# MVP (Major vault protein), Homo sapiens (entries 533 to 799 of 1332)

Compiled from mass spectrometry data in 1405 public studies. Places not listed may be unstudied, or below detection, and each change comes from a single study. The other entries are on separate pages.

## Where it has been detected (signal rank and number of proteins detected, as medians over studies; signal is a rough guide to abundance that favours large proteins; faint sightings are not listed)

BEAS-2B cells	#620 of 2500 (3 studies, 410 to 760)
adipose tissue mast cells	#670 of 3000 (1 study)
hepatocyte spheroids	#700 of 3200 (3 studies, 670 to 800)
left atrial appendage	#580 of 2200 (1 study)
mammary gland	#390 of 950 (1 study)
RMG-1 cells	#630 of 2500 (1 study)
leukemic stem/progenitor cells	#1100 of 7800 (1 study)
NB4 cells	#780 of 3800 (1 study)
JSQ-3 cells	#730 of 3300 (1 study)
HLE-B3 cells	#880 of 4600 (1 study)
platelets	#740 of 3300 (6 studies, 600 to 1000)
anus	#660 of 2600 (1 study)
VM-Cub-1 cells	#640 of 2400 (1 study)
acute myeloid leukemia cells	#870 of 4300 (1 study)
OSU-CLL cells	#380 of 840 (1 study)
THP-1 cells (Homo sapiens with Semliki Forest virus)	#930 of 4900 (1 study)
placental villi	#760 of 3200 (1 study)
mobilized peripheral blood CD34+ cells	#1200 of 8300 (1 study)
placental villi (Homo sapiens with Zika virus)	#760 of 3200 (1 study)
occipital artery	#870 of 4200 (1 study)
A431/CCKBR cells	#800 of 3500 (1 study)
Caco-2 cells (Homo sapiens with Severe acute respiratory syndrome coronavirus 2)	#980 of 5200 (3 studies, 310 to 1100)
substantia nigra	#960 of 5000 (2 studies, 860 to 1100)
articular cartilage	#340 of 630 (3 studies, 280 to 980)
leukocytes	#400 of 880 (1 study)
HCC1937 cells	#880 of 4100 (1 study)
SQ20B cells	#790 of 3200 (1 study)
blood platelets	#710 of 2600 (4 studies, 550 to 1200)
SK-N-SH cells (Homo sapiens with Japanese encephalitis virus)	#790 of 3200 (1 study)
subcutaneous adipose tissue	#780 of 3100 (4 studies, 320 to 1200)
meninges	#740 of 2800 (2 studies, 710 to 780)
C3A cells	#830 of 3400 (1 study)
SCC-25 cells	#810 of 3300 (1 study)
A431 cells	#1100 of 6200 (4 studies, 440 to 2200)
anterior lens capsule	#1000 of 5500 (1 study)
heart left ventricle	#930 of 4300 (4 studies, 720 to 1300)
ES-2 cells	#1000 of 4800 (1 study)
mural thrombus	#600 of 1700 (1 study)
dermal interstitial fluid	#520 of 1300 (1 study)
abdominal aorta	#360 of 600 (1 study)
naive B cells	#840 of 3300 (2 studies, 540 to 1100)
perirhinal cortex	#1000 of 4900 (1 study)
brainstem	#940 of 4000 (1 study)
vestibular schwannoma	#350 of 530 (1 study)
muscle-tendon tissue	#820 of 3000 (1 study)
A375R cells	#1100 of 5600 (1 study)
BT-474 cells	#1100 of 5800 (4 studies, 260 to 2000)
brain	#1000 of 4500 (4 studies, 610 to 1300)
HMC3 cells	#1400 of 8100 (2 studies, 630 to 2100)
Patu-T cells	#800 of 2800 (1 study)
RD cells	#1300 of 7700 (2 studies, 1000 to 1600)
pheochromocytoma cells	#920 of 3600 (1 study)
vertebra	#1200 of 5700 (1 study)
CA1 region of hippocampus	#1100 of 5300 (1 study)
liver	#1100 of 4700 (19 studies, middle half 760 to 1500)
vagina (microbial community with Homo sapiens)	#350 of 520 (1 study)
OCI-Ly1 cells	#1400 of 7900 (1 study)
medulloblastoma	#1400 of 7700 (2 studies, 1100 to 1700)
trigeminal ganglion	#750 of 2300 (1 study)
wound fluid	#440 of 750 (1 study)
KM12 cells	#1200 of 5500 (2 studies, 730 to 1600)
arterial media	#410 of 670 (1 study)
white matter	#810 of 2600 (5 studies, 290 to 1200)
right atrial appendage	#1000 of 3900 (1 study)
stem cell-derived cardiomyocyte aggregates	#1000 of 4000 (1 study)
skeletal muscle fibers	#700 of 1800 (3 studies, 400 to 1400)
olfactory bulb	#920 of 3000 (2 studies, 680 to 1200)
umbilical cord blood	#790 of 2200 (1 study)
DLD-1 cells	#1000 of 3800 (9 studies, middle half 790 to 1300)
lymph node perfusate	#650 of 1500 (1 study)
lymphoma cell lines	#1600 of 9100 (1 study)
skull bone marrow	#1100 of 4300 (1 study)
UPMD2 cells	#960 of 3200 (1 study)
SF188 cells	#900 of 2800 (1 study)
induced neurons	#1400 of 6700 (4 studies, 330 to 2100)
embryoid bodies	#1600 of 9000 (1 study)
EBC-1 cells	#1200 of 5000 (2 studies, 940 to 1500)
pelvis	#1300 of 5400 (1 study)
primary hepatocytes	#1200 of 4900 (3 studies, 570 to 1600)
prostate	#880 of 2500 (3 studies, 480 to 1200)
OVCAR-8 cells	#1400 of 6000 (3 studies, 990 to 1600)
NIH:OVCAR-3 cells	#1200 of 4900 (1 study)
placenta	#700 of 1600 (3 studies, 490 to 1700)
skull	#1100 of 4200 (2 studies, 950 to 1300)
colon cancer cells	#1400 of 6100 (1 study)
left ventricle	#1300 of 5000 (5 studies, 1000 to 2400)
SiHa cells (Homo sapiens with Human papillomavirus type 16)	#1100 of 3900 (1 study)
sensorimotor cortex	#1000 of 3200 (1 study)
SET-2 cells	#1400 of 5900 (1 study)
cultured adipocytes	#1400 of 6000 (1 study)
SUIT-2 cells	#900 of 2500 (1 study)
OCI-AML3 cells	#1200 of 4300 (3 studies, 820 to 1600)
iPSC-derived skeletal muscle cells	#620 of 1200 (1 study)
Caco-2 cells	#1500 of 6800 (3 studies, 1100 to 2300)
OCI-AML2 cells	#1400 of 6100 (1 study)
intervertebral disc	#690 of 1400 (1 study)
urine	#880 of 2200 (3 studies, 580 to 1600)
medulloblastoma tumor	#1700 of 8300 (1 study)
bone marrow	#1200 of 3800 (2 studies, 1100 to 1300)
thymus	#1100 of 3100 (1 study)
cerebral cortex	#1400 of 5500 (4 studies, 1200 to 3100)
Huh1 cells	#1500 of 5900 (2 studies, 870 to 2000)
medulla oblongata	#1000 of 2900 (1 study)
premotor cortex	#1200 of 3700 (1 study)
3D intestinal model (Homo sapiens with Entamoeba histolytica)	#670 of 1200 (1 study)
heart	#1100 of 3500 (4 studies, 440 to 1400)
high-grade glioma	#1200 of 3500 (2 studies, 1100 to 1200)
HepaRG cells	#930 of 2200 (3 studies, 490 to 1100)
MV4-11 cells	#1600 of 6700 (5 studies, 1200 to 3500)
surgical drain fluid	#820 of 1700 (1 study)
breast cell lines	#980 of 2300 (1 study)
NCI-H23 cells	#1500 of 5400 (2 studies, 1300 to 1700)
drain fluid	#780 of 1500 (1 study)
Huh7 cells	#1700 of 6700 (6 studies, 480 to 3700)
glioma stem cells	#1700 of 7000 (3 studies, 1300 to 3000)
HK-2 cells	#1400 of 4600 (2 studies, 1200 to 1600)
KYSE-270 cells	#1900 of 8300 (1 study)
KM12SM cells	#1700 of 6700 (1 study)
HepG2 cells	#1600 of 5800 (21 studies, middle half 1000 to 2900)
LUHMES cells	#1400 of 4700 (2 studies, 560 to 2300)
SK-BR-3 cells	#1600 of 5600 (3 studies, 760 to 2800)
thyroid	#940 of 1900 (3 studies, 560 to 1400)
bile	#960 of 2000 (2 studies, 770 to 1100)
AMO-1 cells	#1300 of 3900 (2 studies, 1000 to 1600)
pelvis bone marrow	#1600 of 5500 (1 study)
sperm	#1400 of 4500 (6 studies, 1100 to 2500)
HepAD38 cells	#1400 of 4400 (1 study)
frontal cortex	#1300 of 3700 (5 studies, 980 to 2800)
K029A cells	#1800 of 6600 (1 study)
cardiac organoids	#1600 of 5200 (2 studies, 1200 to 2000)
temporal cortex	#1500 of 4800 (2 studies, 1000 to 2000)
pluripotent stem cells	#1600 of 5600 (1 study)
middle temporal gyrus	#1200 of 3200 (1 study)
B cells	#1200 of 2900 (3 studies, 530 to 2100)
myocardium	#1200 of 2800 (1 study)
Purkinje cells	#1300 of 3400 (1 study)
patient-derived glioblastoma cells	#1400 of 4100 (1 study)
WM-266-4 cells	#1100 of 2500 (1 study)
differentiated neurons	#1300 of 3200 (1 study)
interventricular septum	#1700 of 5400 (1 study)
22Rv1 cells	#1700 of 5100 (8 studies, middle half 860 to 2100)
outer annulus fibrosus	#910 of 1500 (1 study)
Mono-Mac-6 cells	#1800 of 6000 (1 study)
AML cells	#1800 of 5800 (4 studies, 240 to 3000)
hippocampus	#1500 of 4200 (3 studies, 940 to 1600)
SW620 cells	#2000 of 6800 (3 studies, 1600 to 2000)
MCF7 cells	#1600 of 4600 (21 studies, middle half 880 to 1800)
EOL-1 cells	#1900 of 5900 (1 study)
carotid artery	#1100 of 2200 (1 study)
dorsolateral prefrontal cortex	#1300 of 2800 (1 study)
NCI-H1650 cells	#1400 of 3300 (1 study)
CHME3 cells	#1500 of 3800 (1 study)
amnion	#1100 of 2100 (1 study)
MDA-MB-436 cells	#1000 of 1600 (1 study)
iPSC-derived cardiomyocytes	#1700 of 4600 (6 studies, 780 to 6700)
cerebellum	#1500 of 3700 (3 studies, 1500 to 2000)
Ewing sarcoma xenograft tumors (Homo sapiens with Mus musculus)	#1900 of 5600 (1 study)
skeletal muscle	#1400 of 2800 (10 studies, middle half 920 to 1800)
dental plaque (microbial community with Homo sapiens)	#1300 of 2500 (1 study)
cervical squamous cell carcinoma cells	#2100 of 6300 (1 study)
CuFi-5 cells	#1600 of 3700 (1 study)
LN-18 cells	#1300 of 2300 (1 study)
pancreatic β-like cell spheroids	#1300 of 2400 (1 study)
MO3.13 cells	#1400 of 2600 (2 studies, 1300 to 1400)
occipital cortex	#1700 of 3800 (1 study)
left ventricle myocardium	#1400 of 2700 (2 studies, 1300 to 1600)
MOLM-13 cells	#2400 of 7600 (2 studies, 1900 to 2800)
Ewing sarcoma cells	#2300 of 7300 (1 study)
ML-2 cells	#2100 of 5800 (1 study)
temporal lobe	#1700 of 3800 (1 study)
LNCaP AI cells	#2300 of 6700 (1 study)
blood	#1700 of 3400 (1 study)
right ventricle myocardium	#1500 of 2600 (1 study)
trophectoderm-like cells	#2700 of 8600 (1 study)
Merkel cell carcinoma xenograft tumor (Homo sapiens with Mus musculus)	#3100 of 11000 (1 study)
PC-3 cells	#2400 of 6400 (9 studies, middle half 1600 to 2900)
T47D cells	#2100 of 4800 (5 studies, 470 to 3300)
MM6 cells	#2400 of 5900 (1 study)
vertebra bone marrow	#2300 of 5400 (1 study)
SeAx cells	#1800 of 3500 (1 study)
hepatocytes	#2000 of 4100 (7 studies, 900 to 2600)
motor cortex	#1800 of 3000 (1 study)
iPSC-derived neurons	#2700 of 6900 (5 studies, 280 to 5500)
glioblastoma stem cells	#1900 of 3400 (1 study)
TEX cells	#2700 of 6800 (1 study)
A2780 cells	#2600 of 6300 (2 studies, 910 to 4400)
parietal cortex	#2000 of 3700 (1 study)
C-28/I2 cells	#2100 of 3800 (1 study)
H4 neuroglioma cells	#2000 of 3500 (1 study)
RKO cells	#2600 of 5900 (5 studies, 1300 to 2700)
SK-MEL-2 cells	#2800 of 6600 (1 study)
PC-3 and PC-3M cells	#1800 of 2600 (1 study)
soleus muscle	#2400 of 4700 (2 studies, 1300 to 3400)
JeKo-1 cells	#2600 of 5500 (1 study)
cortical organoids	#2500 of 4800 (1 study)
endometrium	#2300 of 4000 (1 study)
PEO1 cells	#2900 of 6300 (1 study)
MEL202 R625G-DEG cells	#3300 of 7900 (1 study)
teratoma	#2200 of 3400 (1 study)
diffuse intrinsic pontine glioma cells	#2200 of 3300 (1 study)
GSC456 glioblastoma stem cells	#3200 of 7000 (1 study)
HCT-15 cells	#3000 of 5900 (2 studies, 2600 to 3300)
BeWo b30 cells	#2200 of 3300 (1 study)
kidney organoids	#2300 of 3400 (1 study)
LNCaP cells	#3200 of 6600 (3 studies, 1200 to 3200)
RH36 cells	#2600 of 4300 (1 study)
NCI-H660 cells	#3900 of 9500 (1 study)
cerebral organoids	#3300 of 6800 (4 studies, 2700 to 4700)
SH-SY5Y cells	#3500 of 7500 (5 studies, 270 to 4300)
Jurkat cells	#3600 of 7600 (4 studies, 540 to 4400)
NB1 cells	#3800 of 8300 (2 studies, 3300 to 4300)
SW480 cells	#3500 of 7200 (4 studies, 650 to 5700)
COR-L24 cells	#4000 of 8500 (1 study)
HEK293T cells	#4000 of 8500 (2 studies, 2400 to 5600)
MUTZ-3 cells	#2900 of 4200 (1 study)
OV81.2 cells	#3800 of 7200 (1 study)
prostate cancer organoids	#3800 of 7100 (1 study)
induced hepatocytes	#3500 of 5900 (1 study)
HEK293 cells	#4100 of 7800 (4 studies, 1100 to 5200)
prostate cancer cells	#4300 of 8400 (2 studies, 2700 to 5800)
SK-MEL-239 cells	#3200 of 4700 (1 study)
skin tumor	#4000 of 6500 (1 study)
differentiated neural progenitor cells	#3900 of 5900 (1 study)
SKM-1 cells	#3900 of 6000 (1 study)
OV231 cells	#4300 of 7200 (1 study)
iPSC-derived dopaminergic neurons	#4900 of 8800 (1 study)
SEM cells	#4900 of 8100 (1 study)
Ramos cells	#4600 of 6800 (1 study)
U937 cells	#4500 of 6400 (1 study)
U1 cells (Homo sapiens with Human immunodeficiency virus 1)	#4500 of 6400 (1 study)
HMy2.C1R cells	#5000 of 7700 (1 study)
NALM-6 cells	#5100 of 8100 (1 study)

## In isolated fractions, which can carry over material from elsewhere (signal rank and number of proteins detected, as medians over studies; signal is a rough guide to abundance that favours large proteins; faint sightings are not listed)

melanoma cells, 80S monosomes	#1 of 250 (1 study)
melanoma cells, 60S ribosomal subunits	#2 of 200 (1 study)
AGS cells, extracellular vesicles (Homo sapiens with Helicobacter pylori)	#7 of 1600 (1 study)
AGS cells, extracellular vesicles	#7 of 1400 (1 study)
SW1353 cells, ribosomes	#4 of 360 (1 study)
adipocytes, extracellular vesicles	#10 of 920 (1 study)
MIHA cells, extracellular vesicles	#14 of 1800 (1 study)
primary NK cells, extracellular vesicles	#14 of 1700 (1 study)
YTS-1 cells, extracellular vesicles	#8 of 410 (1 study)
trophectoderm stem cells, nanovesicles	#18 of 2100 (1 study)
iPSC-derived cardiac fibroblast matrix, decellularized extracellular matrix	#31 of 5700 (1 study)
MHCC97L cells, extracellular vesicles	#16 of 1500 (1 study)
frontal cortex, sarkosyl-insoluble fraction	#20 of 2100 (1 study)
MHCCLM3 cells, extracellular vesicles	#17 of 1500 (1 study)
endometrial tumor, extracellular vesicles	#16 of 900 (1 study)
engineered vascular tissue, ECM-enriched extract (guanidine)	#50 of 7800 (1 study)
angular gyrus, sarkosyl-insoluble fraction	#57 of 7500 (1 study)
appendix, lysosome-enriched fraction	#33 of 2100 (1 study)
lung fibroblasts, extracellular matrix	#21 of 850 (1 study)
trophectoderm stem cells, extracellular vesicles	#36 of 2300 (1 study)
T24 cells, extracellular matrix	#23 of 880 (1 study)
lung, extracellular vesicles	#38 of 1800 (1 study)
melanoma cells, 40S ribosomal subunits	#19 of 460 (1 study)
iPSC-derived astrocytes, extracellular vesicles	#56 of 3600 (1 study)
fibroblasts, organelles (Homo sapiens with Murine respirovirus)	#77 of 6700 (1 study)
LoVo cells, extracellular vesicles	#44 of 2000 (1 study)
SK-OV-3 cells, extracellular vesicles	#34 of 1200 (1 study)
fibroblasts, organelles	#82 of 6700 (1 study)
brain, sarkosyl-insoluble fraction	#51 of 2500 (1 study)
iPSC-derived astrocytes, extracellular vesicles (Homo sapiens with JC polyomavirus)	#62 of 3600 (1 study)
aortic valve, extracellular vesicles	#32 of 900 (1 study)
stromal vascular fraction, extracellular vesicles	#22 of 390 (1 study)
gastric mucus, mucus	#35 of 970 (1 study)
IMR-90 cells, lysosomes	#45 of 1300 (1 study)
myoblasts, membranes	#69 of 3000 (1 study)